## UTP20 small subunit processome component (Utp20), Rattus norvegicus

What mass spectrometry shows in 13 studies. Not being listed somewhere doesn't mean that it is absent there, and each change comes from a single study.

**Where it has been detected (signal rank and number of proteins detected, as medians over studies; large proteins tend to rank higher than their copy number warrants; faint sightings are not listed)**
* heart primordium — no. 750 of 7200 (1 study)
* RCS cells — no. 730 of 3400 (1 study)
* primitive heart tube — no. 1100 of 7100 (1 study)
* R28 cells — no. 950 of 4200 (1 study)
* INS-1 cells — no. 1800 of 5000 (1 study)
* spermatids — no. 2700 of 4200 (1 study)
* spermatocytes — no. 2800 of 4300 (1 study)
* glomerulus — no. 3300 of 6200 (1 study)
* astrocytes — no. 2600 of 3700 (1 study)
* INS-1E cells — no. 4300 of 10000 (1 study)
* kidney tubules — no. 3900 of 5900 (1 study)
* bone marrow mesenchymal stromal cells — no. 4300 of 7300 (1 study)
* neurointermediate lobe of pituitary — no. 5200 of 7800 (1 study)

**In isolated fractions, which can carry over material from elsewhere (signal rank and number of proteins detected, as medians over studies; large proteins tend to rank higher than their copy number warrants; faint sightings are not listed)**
* INS-1E cells, nucleus — no. 760 of 9300 (1 study)
* L6 myoblasts, membranes — no. 1800 of 6200 (1 study)

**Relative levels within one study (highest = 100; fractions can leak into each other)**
* fractions of INS-1E cells: nucleus 100, whole 6, membranes 4

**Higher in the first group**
* colonic epithelial cells isolated from male Wistar Munich rats | bile acid diet (1% w/w, 10 days) vs control diet | 1.3-fold (n=5)
* neonatal rat ventricular myocytes in culture | Tbx18 transduction vs GFP transduction | 1.4-fold (n=5)

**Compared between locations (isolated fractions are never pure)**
* Rattus norvegicus INS-1E cells | membrane fraction vs total lysate | 1.8-fold lower (n=3)
* Rattus norvegicus INS-1E cells | nucleus vs total lysate | 16-fold higher (n=3)